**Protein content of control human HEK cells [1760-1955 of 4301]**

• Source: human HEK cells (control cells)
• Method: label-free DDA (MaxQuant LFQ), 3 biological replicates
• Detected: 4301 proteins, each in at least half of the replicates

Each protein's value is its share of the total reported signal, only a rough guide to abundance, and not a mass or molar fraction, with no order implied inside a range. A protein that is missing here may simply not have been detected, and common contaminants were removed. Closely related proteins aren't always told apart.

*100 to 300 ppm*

• ATXN10
• COIL
• EXOSC2
• HNRNPUL2
• MRM3
• NSFL1C
• NUBPL
• NUP98
• PCID2
• PPM1B
• TMTC3
• XPNPEP1

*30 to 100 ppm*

• ACADSB
• ACBD3
• AIP
• ALDH5A1
• ANAPC7
• AP3B1
• AP3D1
• APEH
• APOO
• ARF6
• ARPC5
• ATOX1
• ATXN2L
• B4GAT1
• BANF1
• BDH1
• BLVRA
• BRCC3
• C11orf98
• CADM1
• CAPN2
• CARS1
• CCDC134
• CDS2
• CHTOP
• CLUH
• CNPY3
• COMMD9
• COPS8
• CPSF3
• CUL1
• CYB5R1
• CYFIP1
• CYRIB
• DBT
• DCAF7
• DCTN1
• DDRGK1
• DDX47
• DDX50
• DDX54
• DFFA
• DHX30
• DNAJC11
• DNAJC13
• DNAJC19
• DOCK7
• DPP3
• EIF2B2
• ELP1
• EMC2
• EXOSC4
• EXOSC6
• EXOSC9
• FBLL1
• FKBP5
• FOXK1
• GBA1
• GCLM
• GDPD1
• GEMIN4
• GEMIN5
• GFM1
• GLG1
• GNPNAT1
• GORASP2
• GRN
• HDGFL3
• HEBP2
• HEXIM1
• HSPA13
• IAH1
• IFT25
• IGF2BP2
• JAGN1
• KLC2
• KMT2A
• KRI1
• KRR1
• LCLAT1
• LSM4
• LUC7L
• M6PR
• MAPK3
• MCCC1
• MCFD2
• MFF
• MMGT1
• MOB1A/MOB1B
• MRPL1
• MRPL14
• MRPL19
• MRPL20
• MRPL23
• MRPL41
• MRPS16
• MRPS25
• MRPS33
• MSI2
• MYH10
• NADK2
• NAE1
• NCKAP1
• NDUFA6
• NFS1
• NIT1
• NKRF
• NME7
• NOP9
• NOSIP
• NUBP2
• NUP205
• NUP58
• OGFOD1
• ORC3
• OSBP
• PACSIN2
• PAPSS1
• PDCD10
• PDCD2L
• PEA15
• PFKM
• PHAX
• PHF6
• PLD3
• PMM2
• POLD2
• POLR2B
• POLRMT
• PPID
• PPP4R2
• PPP4R3A
• PRCP
• PREB
• PRKCI
• PRPF3
• PRPSAP1
• PRPSAP2
• PRRC1
• PTGFRN
• PWP1
• RAB32
• RDX
• REXO2
• RNASEH2C
• RNF114
• RPE
• RPS6KA3
• RRP15
• SAAL1
• SCAF8
• SDF2L1
• SEC24C
• SEL1L
• SELENOI
• SEPTIN6
• SLC25A22
• SNX4
• SNX5
• SRP19
• SRSF9
• STAG2
• TBL1XR1
• THOC5
• TIGAR
• TIMM23
• TOMM5
• TRIR
• TTC4
• TWF2
• UBE2A
• UBE2O
• UBQLN4
• UBXN4
• UBXN7
• UNC45A
• USP11
• USP9X
• UTP20
• VPS25
• VPS4B
• WDR26
• YBX3
• YTHDF3